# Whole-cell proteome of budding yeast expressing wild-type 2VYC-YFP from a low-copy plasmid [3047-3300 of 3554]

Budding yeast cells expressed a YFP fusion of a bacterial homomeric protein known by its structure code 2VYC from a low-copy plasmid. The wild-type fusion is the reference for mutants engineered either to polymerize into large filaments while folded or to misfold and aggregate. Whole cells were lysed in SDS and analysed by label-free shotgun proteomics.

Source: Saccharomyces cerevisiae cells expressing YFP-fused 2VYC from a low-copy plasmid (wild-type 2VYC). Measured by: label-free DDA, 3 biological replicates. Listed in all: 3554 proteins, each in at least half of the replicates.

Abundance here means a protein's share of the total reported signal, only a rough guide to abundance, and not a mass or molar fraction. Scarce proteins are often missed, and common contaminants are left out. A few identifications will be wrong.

* Mitochondrial metalloendopeptidase OMA1 (OMA1) [17 ppm]
* Uncharacterized membrane protein YML131W (YML131W) [17 ppm]
* Protein YIP5 (YIP5) [17 ppm]
* Retrograde regulation protein 1 (RTG1) [17 ppm]
* Cytochrome b5 (CYB5) [17 ppm]
* Altered inheritance of mitochondria protein 18, mitochondrial (AIM18) [17 ppm]
* ATP-dependent RNA helicase DBP1 (DBP1) [17 ppm]
* Ribonuclease H2 subunit C (RNH203) [17 ppm]
* Guanine nucleotide exchange factor subunit RIC1 (RIC1) [17 ppm]
* DNA damage-binding protein CMR1 (CMR1) [17 ppm]
* Cell wall protein PRY3 (PRY3) [17 ppm]
* DASH complex subunit DAD2 (DAD2) [17 ppm]
* Apoptosis-inducing factor 1 (AIF1) [17 ppm]
* Uncharacterized protein YGL108C (YGL108C) [17 ppm]
* Large ribosomal subunit protein uL3m (MRPL9) [17 ppm]
* Sterol esterase 2 (YEH2) [17 ppm]
* Peptidyl-prolyl isomerase CWC27 (CWC27) [17 ppm]
* Protein IFH1 (IFH1) [17 ppm]
* Elongation factor 3B (HEF3) [17 ppm]
* Serine/threonine-protein phosphatase 2A activator 1 (RRD1) [17 ppm]
* Protein DML1 (DML1) [17 ppm]
* Protein FDO1 (FDO1) [17 ppm]
* Calcium channel YVC1 (YVC1) [17 ppm]
* Cytochrome c oxidase assembly protein COX14 (COX14) [17 ppm]
* Ribosome biogenesis protein SSF1 (SSF1) [16 ppm]
* Trafficking protein particle complex subunit 20 (TRS20) [16 ppm]
* Signal peptidase complex subunit 1 (SPC1) [16 ppm]
* Lipid droplet hydrolase 1 (LDH1) [16 ppm]
* Tyrosine--tRNA ligase, mitochondrial (MSY1) [16 ppm]
* Inner kinetochore subunit MHF2 (MHF2) [16 ppm]
* Glycogenin-2 (GLG2) [16 ppm]
* RNA end formation protein 2 (REF2) [16 ppm]
* Cell wall mannoprotein PIR1 (PIR1) [16 ppm]
* Protein DLS1 (DLS1) [16 ppm]
* Adaptin medium chain homolog APM2 (APM2) [16 ppm]
* Ubiquitin-conjugating enzyme E2-24 kDa (UBC8) [16 ppm]
* Transposon Ty1-DR3 Gag polyprotein (TY1A-DR3) [16 ppm]
* Transcriptional activator HAA1 (HAA1) [16 ppm]
* Constitutive acid phosphatase (PHO3) [16 ppm]
* Glycerol-3-phosphate O-acyltransferase 1 (SCT1) [16 ppm]
* 18S rRNA aminocarboxypropyltransferase (TSR3) [16 ppm]
* Uncharacterized transporter YBR287W (YBR287W) [16 ppm]
* Mitochondrial metal transporter 2 (MMT2) [16 ppm]
* Protein ERP5 (ERP5) [16 ppm]
* ER membrane protein complex subunit 3 (EMC3) [16 ppm]
* RNA polymerase II nuclear localization protein IWR1 (IWR1) [16 ppm]
* Deoxyribodipyrimidine photo-lyase, mitochondrial (PHR1) [16 ppm]
* RNA exonuclease 3 (REX3) [16 ppm]
* Cytochrome c oxidase subunit 12, mitochondrial (COX12) [16 ppm]
* Uncharacterized protein YNL011C (YNL011C) [16 ppm]
* Uncharacterized protein YNL050C (YNL050C) [16 ppm]
* COMPASS component SPP1 (SPP1) [16 ppm]
* Serine/threonine-protein phosphatase 4 regulatory subunit 3 (PSY2) [16 ppm]
* Pre-mRNA-processing protein 45 (PRP45) [16 ppm]
* Kinesin-like protein KIP3 (KIP3) [16 ppm]
* Thioredoxin reductase 2, mitochondrial (TRR2) [16 ppm]
* Uncharacterized mitochondrial outer membrane protein YPR098C (YPR098C) [16 ppm]
* ER degradation-enhancing alpha-mannosidase-like protein 1 (MNL1) [16 ppm]
* Translation factor GUF1, mitochondrial (GUF1) [16 ppm]
* Ubiquitin-ribosomal protein eL40A fusion protein (RPL40A) [16 ppm]
* Silencing boundary-establishment protein FUB1 (FUB1) [16 ppm]
* Sulfiredoxin (SRX1) [16 ppm]
* Chromatin modification-related protein EAF6 (EAF6) [16 ppm]
* Heterotrimeric G protein gamma subunit GPG1 (GPG1) [16 ppm]
* Phosducin-like protein 1 (PLP1) [16 ppm]
* Cytosolic iron-sulfur protein assembly protein 1 (CIA1) [16 ppm]
* Mediator of RNA polymerase II transcription subunit 22 (SRB6) [16 ppm]
* Vacuolar segregation protein 7 (VAC7) [16 ppm]
* Probable metalloreductase AIM14 (AIM14) [16 ppm]
* Protein TMA23 (TMA23) [15 ppm]
* Large ribosomal subunit protein eL15B (RPL15B) [15 ppm]
* Inner kinetochore subunit MCM16 (MCM16) [15 ppm]
* Zinc finger protein RTS2 (RTS2) [15 ppm]
* Inner kinetochore subunit NKP2 (NKP2) [15 ppm]
* Negative regulator of sporulation MDS3 (MDS3) [15 ppm]
* Protein THP3 (THP3) [15 ppm]
* Serine/threonine-protein kinase KIN4 (KIN4) [15 ppm]
* Calcium-transporting ATPase 2 (PMC1) [15 ppm]
* Regulator of V-ATPase in vacuolar membrane protein 2 (RAV2) [15 ppm]
* NPC intracellular sterol transporter 1-related protein 1 (NCR1) [15 ppm]
* Altered inheritance rate of mitochondria protein 25 (AIM25) [15 ppm]
* Small ribosomal subunit protein uS2B (RPS0B) [15 ppm]
* Protein OPY2 (OPY2) [15 ppm]
* Low affinity vacuolar monovalent cation/H(+) antiporter (VNX1) [15 ppm]
* Serine/threonine-protein kinase DBF20 (DBF20) [15 ppm]
* Putative 2-hydroxyacid dehydrogenase YGL185C (YGL185C) [15 ppm]
* DNA repair protein RAD4 (RAD4) [15 ppm]
* Protein DSS4 (DSS4) [15 ppm]
* 2',3'-cyclic-nucleotide 3'-phosphodiesterase (CPD1) [15 ppm]
* Spindle pole component 29 (SPC29) [15 ppm]
* Mitochondrial ornithine transporter 1 (ORT1) [15 ppm]
* Protein IMPACT homolog (YIH1) [15 ppm]
* GTP-binding protein RHB1 (RHB1) [15 ppm]
* Vacuolar amino acid transporter 4 (AVT4) [15 ppm]
* Fatty acid elongase 3 (ELO3) [15 ppm]
* Serine/threonine-protein kinase SKS1 (SKS1) [15 ppm]
* Membrane protein PTM1 (PTM1) [15 ppm]
* VPS10 homolog 1 (VTH1) [15 ppm]
* COX assembly mitochondrial protein 2 (CMC2) [15 ppm]
* Protein Kish (KSH1) [15 ppm]
* Regulatory protein SIR3 (SIR3) [15 ppm]
* V-type ATPase assembly factor PKR1 (PKR1) [15 ppm]
* SCF-associated factor 1 (SAF1) [15 ppm]
* Calcipressin-like protein (RCN1) [15 ppm]
* Mitochondrial RNA-splicing protein MRS4 (MRS4) [15 ppm]
* Mitochondrial import inner membrane translocase subunit TIM12 (TIM12) [14 ppm]
* Uridine nucleosidase (URH1) [14 ppm]
* Probable histone deacetylase HOS2 (HOS2) [14 ppm]
* [PSI+] induction protein 2 (PIN2) [14 ppm]
* Golgi apparatus membrane protein TVP23 (TVP23) [14 ppm]
* SAGA complex subunit HFI1 (HFI1) [14 ppm]
* Sodium/potassium exporting P-type ATPase 1 (ENA1) [14 ppm]
* Holocytochrome-c1 synthase (CYT2) [14 ppm]
* RNA polymerase II assembly factor RTP1 (RTP1) [14 ppm]
* Kexin (KEX2) [14 ppm]
* Histidine permease (HIP1) [14 ppm]
* Sporulation protein RMD8 (RMD8) [14 ppm]
* Putative elongation factor 1 gamma homolog (YGR201C) [14 ppm]
* Probable mannosyltransferase KTR7 (KTR7) [14 ppm]
* FAS1 domain-containing protein YDR262W (YDR262W) [14 ppm]
* Uncharacterized protein YBL081W (YBL081W) [14 ppm]
* Vacuolar membrane protease (PFF1) [14 ppm]
* Valine/tyrosine/tryptophan amino-acid permease 1 (TAT1) [14 ppm]
* DNA replication fork-blocking protein FOB1 (FOB1) [14 ppm]
* Serine/threonine-protein phosphatase PP-Z2 (PPZ2) [14 ppm]
* Transposon Ty2-LR1 Gag-Pol polyprotein (TY2B-LR1) [14 ppm, found in 2 of 3]
* U2 small nuclear ribonucleoprotein B'' (MSL1) [14 ppm]
* WD repeat-containing protein YMR102C (YMR102C) [14 ppm]
* Sigma-like sequence protein 1, mitochondrial (SLS1) [14 ppm]
* Inner membrane assembly complex subunit 17 (INA17) [14 ppm]
* 1,3-beta-glucan synthase component GSC2 (GSC2) [14 ppm]
* Glycogenin-1 (GLG1) [14 ppm]
* Inner kinetochore subunit AME1 (AME1) [14 ppm]
* Multivesicular body sorting factor 12 (MVB12) [14 ppm]
* Lipid droplet organization protein LDO45 (LDO45) [14 ppm]
* GDP-Man:Man(3)GlcNAc(2)-PP-Dol alpha-1,2-mannosyltransferase (ALG11) [14 ppm]
* Small nuclear ribonucleoprotein G (SMX2) [14 ppm]
* COX3 mRNA-specific translational activator PET494 (PET494) [14 ppm]
* Large ribosomal subunit protein mL61 (MRP49) [14 ppm]
* Na(+)/H(+) antiporter (NHA1) [14 ppm]
* Tafazzin (TAZ1) [14 ppm]
* Kinetochore-associated protein NSL1 (NSL1) [14 ppm]
* ATP synthase subunit K, mitochondrial (ATP19) [14 ppm]
* Mitochondrial ATPase complex subunit ATP10 (ATP10) [14 ppm]
* CRE-binding bZIP protein SKO1 (SKO1) [14 ppm]
* Factor arrest protein 11 (FAR11) [14 ppm]
* Putative acetyltransferase YJL218W (YJL218W) [14 ppm]
* Protein ORM2 (ORM2) [14 ppm]
* J protein JJJ1 (JJJ1) [14 ppm]
* Ribosome assembly 1 protein (RSA1) [14 ppm]
* Peroxisomal biogenesis factor 3 (PEX3) [14 ppm]
* Protein ORM1 (ORM1) [14 ppm]
* GID complex subunit 7 (GID7) [13 ppm]
* Protein PUN1 (PUN1) [13 ppm]
* Protein YSC84 (YSC84) [13 ppm]
* Protein ROD1 (ROD1) [13 ppm]
* Uncharacterized protein YJL133C-A (YJL133C-A) [13 ppm]
* Transcriptional activator of sulfur metabolism MET4 (MET4) [13 ppm]
* Autophagy-related protein 3 (ATG3) [13 ppm]
* Siroheme biosynthesis protein MET8 (MET8) [13 ppm]
* Uncharacterized membrane protein TOS7 (TOS7) [13 ppm]
* Protein INO4 (INO4) [13 ppm]
* Protein transport protein SFT2 (SFT2) [13 ppm]
* CTD kinase subunit gamma (CTK3) [13 ppm]
* Ribonucleases P/MRP protein subunit POP8 (POP8) [13 ppm]
* RQC trigger complex subunit CUE3 (CUE3) [13 ppm]
* Protein HIT1 (HIT1) [13 ppm]
* Protein FMP25, mitochondrial (FMP25) [13 ppm]
* Topoisomerase 1-associated factor 2 (TOF2) [13 ppm]
* Chromatin assembly factor 1 subunit B (CAC2) [13 ppm]
* Probable family 17 glucosidase SCW11 (SCW11) [13 ppm]
* Nuclear migration protein JNM1 (JNM1) [13 ppm]
* Vacuolar protein sorting-associated protein 16 (VPS16) [13 ppm]
* Pheromone-regulated membrane protein 9 (PRM9) [13 ppm]
* Actin-regulating kinase 1 (ARK1) [13 ppm]
* Putative flavin carrier protein 3 (FLC3) [13 ppm]
* Oxidation resistance protein 1 (OXR1) [13 ppm]
* mRNA transport regulator MTR2 (MTR2) [13 ppm]
* Non-selective voltage-gated ion channel 2 (POR2) [13 ppm]
* Axial budding pattern protein 2 (AXL2) [13 ppm]
* GPI mannosyltransferase 2 subunit PGA1 (PGA1) [13 ppm]
* Ubiquitin-conjugating enzyme E2-16 kDa (UBC5) [13 ppm]
* Succinate dehydrogenase [ubiquinone] cytochrome b subunit, mitochondrial (SDH3) [13 ppm]
* Probable lipase MIL1 (MIL1) [13 ppm]
* Uncharacterized protein YML108W (YML108W) [13 ppm]
* Vacuolar zinc transporter COT1 (COT1) [13 ppm]
* Uncharacterized protein YBR071W (YBR071W) [13 ppm]
* Inhibitor of glycogen debranching 1 (IGD1) [13 ppm]
* ERAD-associated E3 ubiquitin-protein ligase HRD1 (HRD1) [13 ppm]
* Altered inheritance of mitochondria protein 3 (AIM3) [13 ppm]
* 3',5'-cyclic-nucleotide phosphodiesterase 1 (PDE1) [13 ppm]
* Transcriptional regulatory protein GAT1 (GAT1) [12 ppm]
* Rho-type GTPase-activating protein 1 (RGA1) [12 ppm]
* S-adenosylmethionine permease SAM3 (SAM3) [12 ppm]
* Flocculation suppression protein (SFL1) [12 ppm]
* Protein EGT2 (EGT2) [12 ppm]
* Reduced meiotic recombination protein 1 (RMR1) [12 ppm]
* Transcriptional regulator MET31 (MET31) [12 ppm]
* Centromere DNA-binding protein complex CBF3 subunit A (CBF2) [12 ppm]
* Protein ERP3 (ERP3) [12 ppm]
* Protein SRL2 (SRL2) [12 ppm]
* Chromosome segregation in meiosis protein 3 (CSM3) [12 ppm]
* Transcription factor IIIB 70 kDa subunit (BRF1) [12 ppm]
* NADP-specific glutamate dehydrogenase 2 (GDH3) [12 ppm]
* Uncharacterized mitochondrial outer membrane protein YDR381C-A (YDR381C-A) [12 ppm]
* DNA replication complex GINS protein PSF3 (PSF3) [12 ppm]
* Protein LAS1 (LAS1) [12 ppm]
* eRF1 methyltransferase catalytic subunit MTQ2 (MTQ2) [12 ppm]
* Protein ERP6 (ERP6) [12 ppm]
* Zinc finger protein MSN2 (MSN2) [12 ppm]
* Pre-mRNA-splicing factor PRP46 (PRP46) [12 ppm]
* Alcohol dehydrogenase 2 (ADH2) [12 ppm]
* Nuclear membrane organization protein APQ12 (APQ12) [12 ppm]
* Lethal(2) giant larvae protein homolog SRO7 (SRO7) [12 ppm]
* Uncharacterized protein YGR122W (YGR122W) [12 ppm]
* Histone transcription regulator 3 (HIR3) [12 ppm]
* Uncharacterized protein YOR304C-A (YOR304C-A) [12 ppm]
* Cytochrome b-c1 complex subunit 8, mitochondrial (QCR8) [12 ppm]
* Octanoyltransferase, mitochondrial (LIP2) [12 ppm]
* GTP-binding protein RHO4 (RHO4) [12 ppm]
* Casein kinase I homolog 3 (YCK3) [12 ppm]
* Mitochondrial glycine transporter (HEM25) [12 ppm]
* Lysophospholipase 2 (PLB2) [12 ppm]
* DnaJ protein homolog XDJ1 (XDJ1) [12 ppm]
* Uncharacterized protein YGR117C (YGR117C) [12 ppm]
* Regulatory protein SWI4 (SWI4) [12 ppm]
* Serine/threonine-protein kinase ENV7 (ENV7) [12 ppm]
* Inner kinetochore subunit MHF1 (MHF1) [12 ppm]
* Nucleoside transporter FUN26 (FUN26) [12 ppm]
* M-phase phosphoprotein 6 homolog (MPP6) [12 ppm]
* Deaminated glutathione amidase (NIT2) [12 ppm]
* Transcriptional protein SWT1 (SWT1) [12 ppm]
* Protein MSS2, mitochondrial (MSS2) [12 ppm]
* Serine/threonine-protein kinase ATG1 (ATG1) [12 ppm]
* Ectonucleotide pyrophosphatase/phosphodiesterase 1 (NPP1) [12 ppm]
* Pre-mRNA-splicing factor SAD1 (SAD1) [12 ppm]
* BolA-like protein 3 (BOL3) [12 ppm]
* Plasma membrane ATPase 2 (PMA2) [12 ppm]
* Protein RCR2 (RCR2) [12 ppm]
* Uncharacterized protein YBR126W-A (YBR126W-A) [12 ppm]
* SAGA complex subunit SPT20 (SPT20) [12 ppm]
* DASH complex subunit HSK3 (HSK3) [12 ppm]
* Protein ESC2 (ESC2) [12 ppm]
* KH domain-containing protein YLL032C (YLL032C) [12 ppm]
* 56 kDa U1 small nuclear ribonucleoprotein component (SNU56) [12 ppm]
* Iron-sulfur assembly protein 2 (ISA2) [12 ppm]
* Diacylglycerol pyrophosphate phosphatase 1 (DPP1) [12 ppm]
* GTPase-activating protein GYP6 (GYP6) [11 ppm]
* Golgi apparatus membrane protein TVP38 (TVP38) [11 ppm]
* Maintenance of mitochondrial morphology protein 1 (MMM1) [11 ppm]
* 2-acyl-1-lysophosphatidylinositol acyltransferase (CST26) [11 ppm]
* Increased recombination centers protein 6 (IRC6) [11 ppm]
* Pre-mRNA-splicing factor CWC23 (CWC23) [11 ppm]
* Transcriptional regulator CRZ1 (CRZ1) [11 ppm]